Title: Serum metabolites in male C57BL/6J mice collected under pentobarbital anesthesia versus after cervical dislocation

Adult male C57BL/6J mice were fasted for five hours and then either killed by cervical dislocation before blood collection, or kept alive under deep pentobarbital anesthesia while blood was drawn. In both cases samples were taken within about three minutes. Pentobarbital is a barbiturate that enhances GABA-A receptor signalling; because the anesthetized animals are still alive, their circulation and breathing continue during collection. Serum polar metabolites and some lipids were measured by HILIC LC-MS in negative ion mode.

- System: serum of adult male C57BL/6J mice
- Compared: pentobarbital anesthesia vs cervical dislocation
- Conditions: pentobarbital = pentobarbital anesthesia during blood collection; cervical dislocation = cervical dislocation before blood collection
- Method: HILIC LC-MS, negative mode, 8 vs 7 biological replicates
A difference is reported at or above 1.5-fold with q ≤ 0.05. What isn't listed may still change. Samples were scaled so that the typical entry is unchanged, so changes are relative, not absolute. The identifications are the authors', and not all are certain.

Of 64 compounds tested, none was higher and 12 lower in “pentobarbital” than in “cervical dislocation”.

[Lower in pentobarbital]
Xanthine: 63x; Xanthosine: 15x; Succinic acid: 13x; Adenine: 10x; Glutathione disulfide: 7.4x; Uridine: 5.5x; Uracil: 5.1x; Glutathione: 3.1x.
Ribulose 5-phosphate or Ribose 5-phosphate: 3.1x; Lactic acid: 2.4x; Hexose phosphate: 2.4x; Glycerol 3-phosphate: 2.3x.

Serum from anesthetized mice holds much less xanthine, xanthosine, adenine, uracil and uridine, which are products of nucleotide breakdown, and also less succinate and lactate. These metabolites build up when tissues lose oxygen supply, as happens after death and before blood is drawn. The pattern is therefore better read as a post-mortem collection artefact in the dislocation group than as a drug effect of pentobarbital.